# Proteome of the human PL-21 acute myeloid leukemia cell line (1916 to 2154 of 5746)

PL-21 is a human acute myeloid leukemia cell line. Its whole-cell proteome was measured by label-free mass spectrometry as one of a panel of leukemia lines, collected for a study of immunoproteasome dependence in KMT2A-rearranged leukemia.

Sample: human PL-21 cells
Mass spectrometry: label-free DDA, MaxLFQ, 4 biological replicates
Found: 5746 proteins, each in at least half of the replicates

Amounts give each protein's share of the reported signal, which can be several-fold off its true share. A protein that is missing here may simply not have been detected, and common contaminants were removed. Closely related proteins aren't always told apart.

Rank	Gene	Amount (ppm)
1916	DERA	66
1917	S100P	66
1918	OXA1L	66
1919	SPCS3	66
1920	AMPD2	66
1921	WRN	66
1922	RRP9	66
1923	RAB11FIP1	66
1924	FLOT1	66
1925	TRMT112	66
1926	P4HA1	66
1927	BMS1	66
1928	GTF3C1	66
1929	PSMD9	66
1930	TSFM	66
1931	LSM3	65
1932	CDK12	65
1933	NDUFS7	65
1934	TERF2IP	65
1935	S100A8	65
1936	LAMTOR5	65
1937	PARN	65
1938	RBM6	65
1939	EIF2B3	65
1940	GNAS	65
1941	UBE2V2	65
1942	NDUFA9	65
1943	ZNF598	65
1944	CPNE3	65
1945	HPCAL1	65
1946	TLN2	65
1947	ILK	65
1948	TRIP13	64
1949	PEA15	64
1950	ATP5ME	64
1951	ZC3H4	64
1952	DNAJC11	64
1953	TRNT1	64
1954	NMD3	64
1955	GNB2	64
1956	TOMM22	64
1957	LNPEP	64
1958	CEP170	64
1959	EPS15	64
1960	TBL2	64
1961	FNTA	64
1962	POLA1	64
1963	NEMF	64
1964	CLASP1	64
1965	PRIM2	64
1966	TBC1D15	64
1967	NAPG	63
1968	LSM7	63
1969	IDH3G	63
1970	DEF6	63
1971	CARS2	63
1972	INTS1	63
1973	TCIRG1	63
1974	SDAD1	63
1975	HERC2	63
1976	PGRMC2	63
1977	BDH1	63
1978	GALNT2	63
1979	ABHD12	63
1980	NUP58	63
1981	MCCC2	63
1982	GPKOW	62
1983	TRMT1	62
1984	RBM22	62
1985	POLD2	62
1986	STAT5A	62
1987	ADI1	62
1988	ZNF638	62
1989	MRPL1	62
1990	ELF1	62
1991	TM9SF3	62
1992	ZC3H7A	62
1993	TRIM16	62
1994	SH3GL1	62
1995	ABCF3	62
1996	SNX6	61
1997	AFG2A	61
1998	MAP2K1	61
1999	UBE3A	61
2000	GATAD2B	61
2001	SMNDC1	61
2002	NXF1	61
2003	DAD1	61
2004	FTL	61
2005	UBE2J1	61
2006	PHACTR3	61
2007	ANKRD44	61
2008	USP9X	61
2009	KIF2A	61
2010	MRPS23	61
2011	GALE	61
2012	PPIL1	61
2013	PUS7	61
2014	ANKHD1	61
2015	EIF2AK2	61
2016	CD48	61
2017	HGS	61
2018	FHOD1	61
2019	PTPN7	61
2020	PPP2R5D	61
2021	DSC2	61
2022	TK1	61
2023	CUL3	60
2024	NOSIP	60
2025	BCAP29	60
2026	FRYL	60
2027	SRSF4	60
2028	PAPOLA	60
2029	CERS2	60
2030	FAM162A	60
2031	TASOR	60
2032	NDUFS6	60
2033	NUDT1	60
2034	WASHC2A	60
2035	NCOA5	60
2036	TNFAIP8	60
2037	TP53RK	60
2038	CCDC22	60
2039	E9PSI1	60
2040	PLAUR	60
2041	DPF2	60
2042	FKBP2	60
2043	MRPS2	60
2044	CSTF3	60
2045	ZMYM3	60
2046	RNPS1	60
2047	ARFGAP1	60
2048	ALG5	59
2049	SCYL1	59
2050	CTCF	59
2051	YME1L1	59
2052	POLR1B	59
2053	CDK2	59
2054	DENR	59
2055	DHX8	59
2056	LSM2	59
2057	MAP1S	59
2058	MBD3	59
2059	HCCS	59
2060	LAS1L	59
2061	DNPEP	59
2062	ADA	59
2063	RBM27	59
2064	CRACR2A	59
2065	H2AX	59
2066	SHC1	59
2067	RELA	59
2068	FOXK1	59
2069	NPTN	58
2070	GNL2	58
2071	IRF2BP1	58
2072	PMM2	58
2073	SCCPDH	58
2074	KRI1	58
2075	FAF2	58
2076	CD180	58
2077	HIP1	58
2078	KIF22	58
2079	NUDCD3	58
2080	MYO9B	58
2081	BCL2L13	58
2082	CCDC6	58
2083	RABEP1	58
2084	DDX10	58
2085	RPE	58
2086	EXOSC4	58
2087	MAFG	58
2088	DHPS	58
2089	RASAL3	58
2090	PPM1A	58
2091	CTR9	58
2092	MRPL53	58
2093	FAM114A2	58
2094	F11R	58
2095	LARP7	58
2096	SEC62	57
2097	UTP18	57
2098	TMX2	57
2099	PPIP5K2	57
2100	SUCLG2	57
2101	CARHSP1	57
2102	DDX54	57
2103	GMPPA	57
2104	MAPRE2	57
2105	PHF3	57
2106	EXOC5	57
2107	PPIG	57
2108	NIP7	57
2109	MICOS13	57
2110	KPNA6	57
2111	ATOX1	57
2112	KRR1	57
2113	NDUFV1	57
2114	RCOR1	57
2115	PLEKHO2	57
2116	ATP6V0A1	57
2117	LCP2	57
2118	DOCK11	56
2119	NOB1	56
2120	OGFOD2	56
2121	H0YIV9	56
2122	TBCE	56
2123	PRKCB	56
2124	UBAP2	56
2125	PPP4R2	56
2126	PIK3R4	56
2127	TXN2	56
2128	HEATR3	56
2129	SLC16A1	56
2130	FCER1G	56
2131	SCAF4	56
2132	QKI	56
2133	CPPED1	56
2134	POMP	56
2135	POGZ	56
2136	WIPF1	56
2137	OTULIN	56
2138	PBDC1	56
2139	LYN	56
2140	PRP4K	56
2141	TIMM9	56
2142	GABARAPL2	56
2143	CLPTM1	56
2144	MRPS7	56
2145	OSGEP	56
2146	KRAS	56
2147	GOLGA3	56
2148	SMARCB1	56
2149	CRNKL1	55
2150	RBBP6	55
2151	PUM1	55
2152	TRIP12	55
2153	VPS11	55
2154	CHMP1A	55